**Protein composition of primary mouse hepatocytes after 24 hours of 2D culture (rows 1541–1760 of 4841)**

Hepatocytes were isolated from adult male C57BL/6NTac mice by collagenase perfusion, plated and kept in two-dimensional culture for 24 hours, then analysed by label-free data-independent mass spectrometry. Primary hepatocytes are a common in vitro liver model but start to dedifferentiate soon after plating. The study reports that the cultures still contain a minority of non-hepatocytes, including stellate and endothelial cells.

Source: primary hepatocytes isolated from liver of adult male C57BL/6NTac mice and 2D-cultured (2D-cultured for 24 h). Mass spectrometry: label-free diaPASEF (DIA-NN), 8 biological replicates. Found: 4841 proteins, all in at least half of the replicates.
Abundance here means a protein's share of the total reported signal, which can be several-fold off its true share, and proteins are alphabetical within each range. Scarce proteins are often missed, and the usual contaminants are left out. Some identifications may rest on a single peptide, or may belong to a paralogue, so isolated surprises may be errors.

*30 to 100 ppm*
Acetoacetyl-CoA synthetase (Aacs); Alanyl-tRNA editing protein Aarsd1 (Aarsd1); ATP-binding cassette sub-family C member 2 (Abcc2); Abl interactor 1 (Abi1); Acetyl-coenzyme A thioesterase (Acot12); Lysophosphatidic acid phosphatase type 6 (Acp6); Acyl-coenzyme A synthetase ACSM3, mitochondrial (Acsm3); Actin-related protein 2 (Actr2); ADP-ribosylhydrolase ARH3 (Adprs); Afadin (Afdn); ATPase family gene 2 protein homolog A (Afg2a/Katnal2); Probable imidazolonepropionase (Amdhd1); Annexin A2 (Anxa2).
AP-1 complex subunit beta-1 (Ap1b1/Ap2b1); Apolipoprotein A-V (Apoa5); Apolipoprotein B-100 (Apob); Apolipoprotein F (Apof); Acid ceramidase (Asah1); Aspartate dehydrogenase domain-containing protein (Aspdh); Aspartyl/asparaginyl beta-hydroxylase (Asph); ATP synthase F(1) complex subunit epsilon, mitochondrial (Atp5f1e); BAG family molecular chaperone regulator 2 (Bag2); Large proline-rich protein BAG6 (Bag6); BET1 homolog (Bet1); BolA-like protein 2 (Bola2); Protein BRICK1 (Brk1).
Complement C3 (C3); Caspase-7 (Casp7); Cell division cycle and apoptosis regulator protein 1 (Ccar1); Coiled-coil domain-containing protein 22 (Ccdc22); Coiled-coil domain-containing protein 43 (Ccdc43); Coiled-coil domain-containing protein 9 (Ccdc9); T-complex protein 1 subunit theta (Cct8); CD2 antigen cytoplasmic tail-binding protein 2 (Cd2bp2); Leukocyte surface antigen CD47 (Cd47); Hsp90 co-chaperone Cdc37 (Cdc37); CCAAT/enhancer-binding protein beta (Cebpb); Centrosomal protein of 170 kDa (Cep170); Creatine kinase B-type (Ckb).
Claudin-3 (Cldn3); Carboxymethylenebutenolidase homolog (Cmbl); Coatomer subunit beta (Copb1); Coatomer subunit beta' (Copb2); Coatomer subunit zeta-1 (Copz1); Protein CREG1 (Creg1); Catenin beta-1 (Ctnnb1/Jup); Beta-catenin-like protein 1 (Ctnnbl1); Cytochrome P450 2C40 (Cyp2c40); Cytochrome P450 3A13 (Cyp3a13); Death-associated protein 1 (Dap); Aspartate--tRNA ligase, cytoplasmic (Dars1); L-xylulose reductase (Dcxr).
Protein DDI1 homolog 2 (Ddi2); ATP-dependent RNA helicase A (Dhx9); DnaJ homolog subfamily A member 2 (Dnaja2); DnaJ homolog subfamily B member 9 (Dnajb9); Dolichol-phosphate mannosyltransferase subunit 1 (Dpm1); Cytoplasmic dynein 1 heavy chain 1 (Dync1h1); Cytoplasmic dynein 1 light intermediate chain 1 (Dync1li1); Endothelin-converting enzyme 1 (Ece1); Eukaryotic translation initiation factor 2A (Eif2a); Eukaryotic translation initiation factor 2 subunit 1 (Eif2s1); Eukaryotic translation initiation factor 3 subunit D (Eif3d); Eukaryotic translation initiation factor 3 subunit H (Eif3h); Eukaryotic translation initiation factor 4E (Eif4e).
Eukaryotic translation initiation factor 4E-binding protein 2 (Eif4ebp2); Eukaryotic translation initiation factor 5B (Eif5b); Protein 4.1 (Epb41); Junctional adhesion molecule A (F11r); Coagulation factor V (F5); Protein Noxp20 (Fam114a1); Protein FAM114A2 (Fam114a2); Protein FAM234A (Fam234a); Filamin-A (Flna); Flavin-containing monooxygenase 1 (Fmo1); N-acetylgalactosamine-6-sulfatase (Galns); GRIP and coiled-coil domain-containing protein 2 (Gcc2); ATPase GET3 (Get3).
Gamma-glutamylaminecyclotransferase (Ggact); GTPase IMAP family member 4 (Gimap4); Glycerol kinase (Gk); Golgi apparatus protein 1 (Glg1); Bifunctional UDP-N-acetylglucosamine 2-epimerase/N-acetylmannosamine kinase (Gne); Golgin subfamily A member 7 (Golga7); Golgi phosphoprotein 3 (Golph3); Golgi SNAP receptor complex member 2 (Gosr2); Glycerol-3-phosphate dehydrogenase, mitochondrial (Gpd2); Growth factor receptor-bound protein 2 (Grb2); GRIP1-associated protein 1 (Gripap1); Glutathione S-transferase Mu 3 (Gstm3); Haloacid dehalogenase-like hydrolase domain-containing protein 2 (Hdhd2).
Haloacid dehalogenase-like hydrolase domain-containing protein 3 (Hdhd3); Haloacid dehalogenase-like hydrolase domain-containing 5 (Hdhd5); Histamine N-methyltransferase (Hnmt); Heat shock factor-binding protein 1 (Hsbp1); 3 beta-hydroxysteroid dehydrogenase/Delta 5-->4-isomerase type 1 (Hsd3b1/Hsd3b3/Hsd3b5); 3 beta-hydroxysteroid dehydrogenase/Delta 5-->4-isomerase type 3 (Hsd3b3); Hydroxysteroid dehydrogenase-like protein 2 (Hsdl2); Heat shock 70 kDa protein 4 (Hspa4); Isoleucine--tRNA ligase, mitochondrial (Iars2); Inhibitor of Bruton tyrosine kinase (Ibtk); Insulin-degrading enzyme (Ide); Insulin-like growth factor-binding protein 1 (Igfbp1); Integral membrane protein 2B (Itm2b).
Kinectin (Ktn1); Kynurenine--oxoglutarate transaminase 1 (Kyat1); La-related protein 4B (Larp4b); Low-density lipoprotein receptor (Ldlr); RNA polymerase-associated protein LEO1 (Leo1); U6 snRNA-associated Sm-like protein LSm4 (Lsm4); Putative RNA-binding protein Luc7-like 1 (Luc7l); Putative RNA-binding protein Luc7-like 2 (Luc7l2); Cell growth-regulating nucleolar protein (Lyar); Complex III assembly factor LYRM7 (Lyrm7); Protein LZIC (Lzic); Leucine zipper transcription factor-like protein 1 (Lztfl1); Core histone macro-H2A.1 (Macroh2a1).
Mitochondrial pyruvate carrier 2 (Mpc2); Mannose-P-dolichol utilization defect 1 protein (Mpdu1); Large ribosomal subunit protein mL49 (Mrpl49); Large ribosomal subunit protein mL63 (Mrpl57); Methionine-R-sulfoxide reductase B2, mitochondrial (Msrb2); Myb-binding protein 1A (Mybbp1a); Myosin-14 (Myh14); Unconventional myosin-Ib (Myo1b); N-acetylneuraminate-9-phosphate synthase (Nans); Nicotinate phosphoribosyltransferase (Naprt); ATP-dependent (S)-NAD(P)H-hydrate dehydratase (Naxd); NADH dehydrogenase [ubiquinone] iron-sulfur protein 7, mitochondrial (Ndufs7); NHL repeat-containing protein 3 (Nhlrc3).
Protein NipSnap homolog 3B (Nipsnap3b); BOS complex subunit NOMO1 (Nomo1); GTPase NRas (Nras/Hras); ADP-sugar pyrophosphatase (Nudt5); Protein numb homolog (Numb); Nuclear pore complex protein Nup93 (Nup93); Nuclear pore complex protein Nup98-Nup96 (Nup98); 5-oxoprolinase (Oplah); Ubiquitin thioesterase OTUB1 (Otub1); Oxidoreductase-like domain-containing protein 1 (Oxld1); 3-oxoacyl-[acyl-carrier-protein] synthase, mitochondrial (Oxsm); Polyadenylate-binding protein-interacting protein 1 (Paip1); Palladin (Palld).
Programmed cell death protein 10 (Pdcd10); Programmed cell death protein 6 (Pdcd6); Na(+)/H(+) exchange regulatory cofactor NHE-RF3 (Pdzk1); Prefoldin subunit 5 (Pfdn5); 14 kDa phosphohistidine phosphatase (Phpt1); Plectin (Plec); Plexin-B2 (Plxnb2); Protein PML (Pml); Probable thioesterase PNKD (Pnkd); DNA-directed RNA polymerase II subunit RPB11 (Polr2j); POU domain, class 2, transcription factor 1 (Pou2f1); Liprin-beta-1 (Ppfibp1); Liprin-beta-2 (Ppfibp2).
Protein phosphatase 1 regulatory subunit 12A (Ppp1r12a); Calcineurin subunit B type 1 (Ppp3r1); Serine/threonine-protein phosphatase 6 regulatory subunit 3 (Ppp6r3); Polyglutamine-binding protein 1 (Pqbp1); Guanine nucleotide-exchange factor SEC12 (Preb); cAMP-dependent protein kinase type II-alpha regulatory subunit (Prkar2a); Peroxiredoxin-like 2A (Prxl2a); 26S proteasome regulatory subunit 8 (Psmc5); 26S proteasome non-ATPase regulatory subunit 3 (Psmd3); Pyrroline-5-carboxylate reductase 3 (Pycr3); UPF0688 protein C1orf174 homolog (Q80WR5); UPF0235 protein C15orf40 homolog (Q9CRC3); Ras-related protein Rab-18 (Rab18).
Ras-related protein Rab-1A (Rab1a); Ras-related protein Rab-1B (Rab1b); RNA-binding protein 10 (Rbm10); Receptor-interacting serine/threonine-protein kinase 1 (Ripk1); Regulator of microtubule dynamics protein 1 (Rmdn1); E3 ubiquitin-protein ligase RNF126 (Rnf126); RING finger protein 214 (Rnf214); Large ribosomal subunit protein uL16 (Rpl10); Large ribosomal subunit protein uL13 (Rpl13a); Large ribosomal subunit protein eL20 (Rpl18a); RNA-splicing ligase RtcB homolog (Rtcb); RWD domain-containing protein 4 (Rwdd4); Syndecan-1 (Sdc1).
Signal peptidase complex catalytic subunit SEC11A (Sec11a); Protein transport protein Sec61 subunit alpha isoform 1 (Sec61a1); Selenide, water dikinase 2 (Sephs2); Serine protease inhibitor A3N (Serpina3n); Serine/threonine-protein kinase Sgk2 (Sgk2); Shiftless antiviral inhibitor of ribosomal frameshifting protein homolog (Shfl); Solute carrier family 22 member 7 (Slc22a7); Mitochondrial 2-oxodicarboxylate carrier (Slc25a21); Long-chain fatty acid transport protein 5 (Slc27a5); Sterol O-acyltransferase 2 (Soat2); Serine/arginine-rich splicing factor 4 (Srsf4); Signal transducing adapter molecule 2 (Stam2); Serine/threonine-protein kinase 24 (Stk24).
Steryl-sulfatase (Sts); Supervillin (Svil); DNA repair protein SWI5 homolog (Swi5); Synapse-associated protein 1 (Syap1); Tax1-binding protein 3 (Tax1bp3); TBC1 domain family member 15 (Tbc1d15); Mitochondrial import inner membrane translocase subunit Tim10 B (Timm10b); Mitochondrial import inner membrane translocase subunit TIM50 (Timm50); Cell cycle control protein 50B (Tmem30b); Tropomyosin beta chain (Tpm2); Tetraspanin-9 (Tspan9); Tetratricopeptide repeat protein 1 (Ttc1); Tetratricopeptide repeat protein 38 (Ttc38).
Ubiquitin-associated protein 2 (Ubap2); Ubiquitin-conjugating enzyme E2 G2 (Ube2g2); Ubiquitin domain-containing protein UBFD1 (Ubfd1); Prefoldin subunit 3 (Vbp1); Vesicle transport through interaction with t-SNAREs homolog 1B (Vti1b); von Willebrand factor A domain-containing protein 5A (Vwa5a); X-ray repair cross-complementing protein 5 (Xrcc5); ATP-dependent zinc metalloprotease YME1L1 (Yme1l1); 14-3-3 protein eta (Ywhah); Zinc finger CCHC domain-containing protein 8 (Zcchc8); DBIRD complex subunit ZNF326 (Znf326); Zinc finger Ran-binding domain-containing protein 2 (Zranb2).